Title: Pseudomonas putida PP_0428 (HIT family protein) [Q88QR0]

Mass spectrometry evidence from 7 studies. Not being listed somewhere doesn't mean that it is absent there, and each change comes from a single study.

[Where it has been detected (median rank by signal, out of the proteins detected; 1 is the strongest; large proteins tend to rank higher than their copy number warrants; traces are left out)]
  cultured cells: no. 800 of 1800 (7 studies, 540 to 910)

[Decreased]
  Pseudomonas putida KT2440 wild-type strain cultures | acetate vs glucose as carbon source | 5.6× (n=3)
  Pseudomonas putida KT2440 wild-type strain cultures | glucose with acetate vs glucose alone | 1.9× (n=3)
  genome-reduced Pseudomonas putida KT2440 SEM1.4 cells grown on acetate minimal medium | acetate-evolved clone vs parental strain, both grown in 100 mM acetate | 7.8× (n=4)
  genome-reduced Pseudomonas putida KT2440 SEM1.4 cells grown on acetate minimal medium | gacA E197K and fabB L77P double mutant vs parental strain, both grown in 100 mM acetate | 6.6× (n=4)